== Homo sapiens FABP3, Fatty acid-binding protein, heart [P05413] (entries 1 to 257 of 514) ==

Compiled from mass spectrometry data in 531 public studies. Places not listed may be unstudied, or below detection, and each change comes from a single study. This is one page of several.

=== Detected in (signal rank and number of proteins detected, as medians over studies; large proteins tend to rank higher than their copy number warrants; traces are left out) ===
interventricular septum; #12 of 5400 (1 study)
left ventricle myocardium; #13 of 2700 (3 studies, 12 to 15)
right ventricle myocardium; #13 of 2600 (1 study)
left atrium; #20 of 5300 (1 study)
left ventricle; #20 of 5000 (5 studies, 15 to 62)
heart left ventricle; #16 of 3100 (5 studies, 12 to 26)
myocardium; #16 of 2800 (1 study)
right atrium; #36 of 5200 (2 studies, 32 to 41)
soleus muscle; #34 of 4700 (2 studies, 29 to 40)
heart; #28 of 2400 (6 studies, 9 to 160)
cardiac organoids; #45 of 5200 (2 studies, 42 to 48)
type 1 skeletal muscle fibers; #33 of 1900 (1 study)
breast milk; #19 of 460 (1 study)
microglia; #78 of 7200 (1 study)
stem cell-derived cardiomyocyte aggregates; #61 of 4000 (1 study)
skeletal muscle; #46 of 2100 (17 studies, middle half 37 to 92)
right atrial appendage; #73 of 3900 (1 study)
type 2 skeletal muscle fibers; #63 of 1900 (1 study)
skeletal muscle fibers; #68 of 2200 (7 studies, 33 to 480)
skeletal muscle interstitial fluid; #33 of 380 (1 study)
hippocampal graft (Homo sapiens with Mus musculus); #160 of 7600 (1 study)
anterior lens capsule; #140 of 5500 (1 study)
kidney tubules; #140 of 5000 (1 study)
left atrial appendage; #110 of 2200 (1 study)
muscle-tendon tissue; #140 of 3000 (1 study)
cardiac microtissue; #180 of 3300 (1 study)
iPSC-derived cardiomyocytes; #210 of 4600 (8 studies, middle half 100 to 1700)
trigeminal ganglion; #170 of 2300 (1 study)
iPSC-derived midbrain dopaminergic neurons; #330 of 6800 (2 studies, 180 to 470)
SKOV3-IP1 cells; #330 of 6300 (1 study)
frontal cortex; #250 of 3500 (6 studies, 160 to 1200)
iPSC-derived macrophages; #280 of 4500 (4 studies, 66 to 880)
cerebral cortex; #320 of 5500 (5 studies, 79 to 510)
thoracic aorta; #360 of 6800 (1 study)
femoral artery; #260 of 3600 (1 study)
brainstem; #280 of 4000 (1 study)
blood; #140 of 950 (1 study)
cultured adipocytes; #360 of 6000 (1 study)
amygdala; #200 of 1700 (1 study)
meningioma; #220 of 2100 (1 study)
substantia nigra; #290 of 3200 (4 studies, 190 to 560)
dentate gyrus; #360 of 4900 (1 study)
synovial membrane; #440 of 7000 (1 study)
dorsolateral prefrontal cortex; #290 of 2800 (1 study)
Purkinje cells; #340 of 3400 (1 study)
hippocampus; #380 of 4100 (4 studies, 220 to 1400)
outer annulus fibrosus; #230 of 1500 (1 study)
middle temporal gyrus; #340 of 3200 (1 study)
kidney tubulointerstitium; #550 of 6800 (1 study)
kidney; #350 of 2700 (10 studies, middle half 260 to 530)
trophectoderm-like cells; #630 of 8600 (1 study)
monocyte-derived macrophages; #430 of 3900 (8 studies, middle half 350 to 1000)
induced neurons; #530 of 5900 (5 studies, 310 to 3000)
sensorimotor cortex; #390 of 3200 (1 study)
articular chondrocytes; #590 of 7200 (1 study)
aortic smooth muscle cells; #510 of 5300 (1 study)
meninges; #390 of 2800 (2 studies, 260 to 520)
rectal cancer; #470 of 4000 (1 study)
teratoma; #440 of 3400 (1 study)
prefrontal cortex; #310 of 1600 (3 studies, 130 to 390)
coronary artery; #230 of 880 (1 study)
olfactory bulb; #440 of 3000 (2 studies, 280 to 600)
blastocyst; #600 of 5800 (1 study)
pelvis; #590 of 5400 (1 study)
tubulointerstitium; #290 of 1300 (1 study)
brain parenchyma; #200 of 570 (1 study)
Merkel cell carcinoma xenograft tumor (Homo sapiens with Mus musculus); #900 of 11000 (1 study)
infrarenal aorta; #420 of 2300 (1 study)
nucleus pulposus; #250 of 830 (1 study)
kidney cortex; #590 of 4600 (2 studies, 380 to 800)
glioblastoma; #710 of 6400 (3 studies, 660 to 2500)
iPSC-derived cortical neurons; #660 of 5500 (2 studies, 290 to 1000)
premotor cortex; #540 of 3700 (1 study)
inner annulus fibrosus; #280 of 970 (1 study)
midbrain organoids; #730 of 6300 (1 study)
bronchoalveolar lavage fluid; #400 of 1800 (3 studies, 290 to 600)
feces; #230 of 610 (1 study)
NP/inner annulus fibrosus; #300 of 990 (1 study)
iPSC-derived dopaminergic neurons; #910 of 8800 (1 study)
KGN cells; #630 of 4200 (2 studies, 130 to 1100)
iPSC-derived cardioids; #660 of 4600 (1 study)
mitral valve; #430 of 1900 (2 studies, 390 to 470)
cortical neurons; #460 of 2200 (1 study)
vertebra; #760 of 5700 (1 study)
spinal cord; #290 of 820 (1 study)
urine; #390 of 1500 (9 studies, middle half 390 to 480)
motor cortex; #560 of 3000 (1 study)
occipital artery; #680 of 4200 (1 study)
carotid atherosclerotic plaque; #580 of 3000 (2 studies, 470 to 700)
LUHMES cells; #730 of 4700 (2 studies, 480 to 980)
testis; #660 of 3900 (2 studies, 490 to 840)
HCA2 fibroblasts; #480 of 2000 (1 study)
mature monocyte-derived dendritic cells; #670 of 3800 (1 study)
vertebral bone marrow; #310 of 760 (1 study)
skull; #720 of 4200 (2 studies, 710 to 740)
mature monocyte-derived dendritic cells (Homo sapiens with human herpesvirus 1); #690 of 3800 (1 study)
iPSC-derived retinal pigment epithelium; #980 of 7600 (1 study)
neurons; #860 of 5800 (1 study)
circulating osteoprogenitor cells; #610 of 2900 (1 study)
monocyte-derived mature dendritic cells; #710 of 3900 (1 study)
gingival fibroblasts (Homo sapiens with Human alphaherpesvirus 1); #820 of 5200 (1 study)
medulla oblongata; #620 of 2900 (1 study)
subplate; #340 of 830 (1 study)
coronary artery smooth muscle cells; #710 of 3600 (2 studies, 480 to 950)
glomeruli; #770 of 4000 (2 studies, 300 to 1200)
brain; #830 of 4500 (4 studies, 110 to 2600)
monocyte-derived mature dendritic cells (Homo sapiens with Human alphaherpesvirus 1); #780 of 3900 (1 study)
sural nerve; #380 of 920 (1 study)
temporal cortex; #880 of 4800 (2 studies, 590 to 1200)
synovial fibroblasts; #820 of 4100 (2 studies, 160 to 1500)
mature monocyte-derived dendritic cells (Homo sapiens with human herpesvirus 2); #810 of 3800 (1 study)
fibroblasts (Homo sapiens with human cytomegalovirus); #1100 of 6600 (1 study)
monocyte-derived mature dendritic cells (Homo sapiens with Human alphaherpesvirus 2); #820 of 3900 (1 study)
UPMD2 cells; #750 of 3200 (1 study)
prostate; #670 of 2500 (3 studies, 260 to 800)
sonicate fluid; #580 of 1900 (2 studies, 290 to 870)
MEL202 R625G-DEG cells; #1200 of 7900 (1 study)
adipocytes; #750 of 3000 (1 study)
skull bone marrow; #910 of 4300 (1 study)
lens; #440 of 980 (1 study)
olfactory mucosa; #820 of 3300 (1 study)
UPMM2 cells; #790 of 3000 (1 study)
cerebellar cortex; #560 of 1500 (1 study)
HFFF-TERT fibroblasts (Homo sapiens with human cytomegalovirus); #1100 of 5800 (1 study)
testicular peritubular cells; #760 of 2600 (2 studies, 560 to 950)
white matter; #680 of 2000 (6 studies, 250 to 880)
temporal lobe; #950 of 3800 (1 study)
bone marrow mesenchymal stem cells; #1000 of 4400 (2 studies, 910 to 1200)
monocyte-derived dendritic cells; #720 of 2100 (1 study)
lung adenocarcinoma; #1100 of 4800 (2 studies, 290 to 1900)
2102Ep cells; #890 of 3200 (1 study)
cerebrospinal fluid; #500 of 1000 (7 studies, 280 to 810)
myotubes; #960 of 3700 (2 studies, 900 to 1000)
melanoma; #1200 of 6100 (2 studies, 910 to 1600)
follicular fluid; #500 of 980 (1 study)
stem cell-derived islets; #1100 of 4700 (1 study)
iPSC-derived neurons; #1300 of 6600 (5 studies, 560 to 2000)
cortical organoids; #1200 of 4900 (3 studies, 75 to 2600)
iPSC-derived myoblasts; #1300 of 5700 (1 study)
RD cells (Homo sapiens with Enterovirus A71); #840 of 2600 (1 study)
92-1 cells; #900 of 2900 (1 study)
brown adipocytes; #920 of 3100 (1 study)
iPSC-derived astrocytes; #1400 of 6900 (2 studies, 990 to 1800)
vertebra bone marrow; #1200 of 5400 (1 study)
HFFF-TERT fibroblasts; #1400 of 6900 (2 studies, 1100 to 1700)
HFFF-TERT fibroblasts (Homo sapiens with Human betaherpesvirus 5); #1500 of 7000 (2 studies, 740 to 2200)
osteoblasts; #1500 of 7100 (1 study)
tumor; #1400 of 6200 (1 study)
HFF-1 cells; #1200 of 4700 (4 studies, 870 to 3700)
metastatic tumor; #810 of 2100 (1 study)
telencephalic organoids; #1400 of 5900 (1 study)
skeletal muscle myotubes; #1100 of 3400 (2 studies, 650 to 1500)
carotid artery; #630 of 1200 (2 studies, 160 to 1100)
fibroblastic foci; #940 of 2700 (1 study)
cerebellar white matter; #540 of 890 (1 study)
visceral adipose tissue; #820 of 2000 (2 studies, 540 to 1100)
adrenal medulla; #900 of 2400 (1 study)
cartilage chondrocytes; #1000 of 3100 (1 study)
double-positive cells; #1400 of 5800 (1 study)
MO3.13 cells; #1000 of 3100 (1 study)
dermal interstitial fluid; #670 of 1300 (1 study)
NT2 cells; #1500 of 6100 (2 studies, 1400 to 1600)
tumor pericytes; #1400 of 5600 (1 study)
granulosa cells; #1200 of 4000 (4 studies, 470 to 2300)
Huh7 cells (Homo sapiens with Severe acute respiratory syndrome coronavirus 2); #1200 of 4200 (1 study)
Tig120 fibroblasts; #1100 of 3500 (1 study)
liver metastasis; #1600 of 7000 (1 study)
skin fibroblasts; #1200 of 4100 (6 studies, 440 to 5000)
iPSC-derived astrocytes (Homo sapiens with JC polyomavirus); #1700 of 7600 (1 study)
subcutaneous adipose tissue; #1200 of 3600 (2 studies, 750 to 1600)
gastric tumor stroma; #780 of 1500 (1 study)
UPMM3 cells; #1100 of 3200 (1 study)
VL-17A cells; #1600 of 6100 (1 study)
spleen; #1100 of 3200 (1 study)
foreskin fibroblasts; #1100 of 3000 (3 studies, 57 to 1900)
breast tumor; #1400 of 4900 (3 studies, 860 to 3500)
stem cell-derived cerebral organoids; #1500 of 5600 (1 study)
naive pluripotent stem cells; #1300 of 4300 (1 study)
H9 embryonic stem cells; #1400 of 4600 (1 study)
Mast97 cells; #2000 of 8700 (1 study)
HFFF2 cells (Homo sapiens with Human betaherpesvirus 5); #1700 of 6800 (1 study)
U-87 MG cells; #1800 of 7400 (1 study)
temporal artery; #1400 of 4200 (1 study)
melanoma tumor; #1100 of 2700 (1 study)
medulloblastoma; #1900 of 7700 (2 studies, 1100 to 2600)
cerebral organoids; #1800 of 6800 (5 studies, 1100 to 3100)
Huh-7 Lunet cells; #1100 of 2700 (1 study)
HFFF-TERT fibroblasts (Homo sapiens with Vaccinia virus); #1800 of 6900 (2 studies, 1400 to 2100)
HFF-1 cells (Homo sapiens with Monkeypox virus); #1200 of 3000 (1 study)
glioblastoma tumor; #1200 of 3100 (1 study)
glomerulus; #920 of 1900 (3 studies, 550 to 1200)
colon submucosa/wall; #1200 of 3000 (1 study)
retinal pigment epithelium; #1800 of 7100 (1 study)
entorhinal cortex; #1500 of 4800 (1 study)
colon; #1300 of 3300 (2 studies, 440 to 2100)
thrombus; #1000 of 2300 (1 study)
retina; #1400 of 4100 (2 studies, 1200 to 1600)
cardiac fibroblasts; #1300 of 3200 (2 studies, 950 to 1600)
occipital cortex; #1400 of 3800 (1 study)
pelvis bone marrow; #1700 of 5500 (1 study)
lung; #1300 of 3400 (5 studies, 410 to 1600)
HFFF2 cells; #1900 of 6700 (1 study)
aortic valve; #1400 of 3800 (1 study)
ChiPS4 cells; #1400 of 3900 (1 study)
adrenal gland; #1900 of 6900 (2 studies, 790 to 3100)
SK-N-BE(2) cells (Homo sapiens with Human alphaherpesvirus 3); #1700 of 5600 (1 study)
dermal fibroblasts; #1800 of 5700 (4 studies, 530 to 3300)
bone marrow stromal cells; #930 of 1600 (1 study)
hepatocyte-like cells; #1300 of 3300 (1 study)
LM3 cells; #1700 of 5300 (1 study)
kidney tubular epithelial cells; #2300 of 9200 (1 study)
SK-N-BE(2) cells; #1800 of 5600 (1 study)
bone marrow mesenchymal progenitor cells; #1400 of 3500 (1 study)
high-grade glioma; #1400 of 3500 (2 studies, 1100 to 1700)
surgical drain fluid; #1000 of 1700 (1 study)
hESC-derived organoids; #2100 of 7200 (1 study)
metastatic pancreatic ductal adenocarcinoma tumor; #2000 of 7000 (1 study)
ovarian carcinoma; #1600 of 4400 (1 study)
CA1 region of hippocampus; #1800 of 5300 (1 study)
pancreatic tumor; #1800 of 5100 (2 studies, 1700 to 1900)
parietal cortex; #1500 of 3700 (1 study)
ovarian tumor; #2200 of 7300 (3 studies, 2000 to 2300)
cerebellum; #1600 of 3700 (5 studies, 630 to 2000)
oral squamous cell carcinoma; #1700 of 4600 (1 study)
gastric tumor tissue; #990 of 1500 (1 study)
oral squamous cell carcinoma tissue; #1100 of 1700 (1 study)
choroid plexus organoids; #2100 of 6300 (1 study)
iris; #1400 of 2800 (1 study)
macrophages; #1700 of 3900 (1 study)
transplanted colon organoids; #2200 of 6700 (1 study)
bone marrow plasma cells; #1900 of 4900 (2 studies, 1200 to 2600)
iPSC-derived microglia; #1900 of 4800 (4 studies, 240 to 3100)
iPSC-derived cardiac cells; #2300 of 6800 (1 study)
induced pluripotent stem cells; #2400 of 7300 (15 studies, middle half 1800 to 3000)
epithelium overlying fibroblastic foci; #1400 of 2500 (1 study)
osteosarcoma cells; #2400 of 7100 (1 study)
embryoid bodies; #2500 of 7200 (1 study)
iPS cells; #2500 of 7100 (2 studies, 2300 to 2700)
hCMEC/D3 cells; #1700 of 3200 (1 study)
medulloblastoma tumor; #2700 of 8300 (1 study)
skin; #2000 of 4700 (5 studies, 990 to 3100)
Huh7 cells (Homo sapiens with SARS coronavirus); #2400 of 6500 (1 study)
COR-L24 cells; #2800 of 8500 (1 study)
colorectal adenoma; #2200 of 5200 (2 studies, 2100 to 2300)
lung tumor; #2300 of 5700 (4 studies, 1900 to 3600)
embryonic stem cells; #2600 of 7200 (5 studies, 1500 to 4400)
breast; #2400 of 5900 (3 studies, 1700 to 2600)
fibroblasts (Homo sapiens with Murine respirovirus); #2700 of 7300 (1 study)
hepatic progenitor cells; #1800 of 3400 (1 study)
fibroblasts; #2600 of 6800 (5 studies, 870 to 4900)
thyroid gland; #2000 of 4000 (1 study)
NB1 cells; #2900 of 8300 (2 studies, 1300 to 4600)
tumor interstitial fluid; #1500 of 2200 (1 study)
umbilical vein endothelial cells; #1700 of 2900 (1 study)
A2780 cells; #2800 of 7600 (2 studies, 2500 to 3200)
pancreatic cancer cells; #2100 of 4000 (1 study)
colorectal tumor; #3000 of 8000 (2 studies, 2800 to 3100)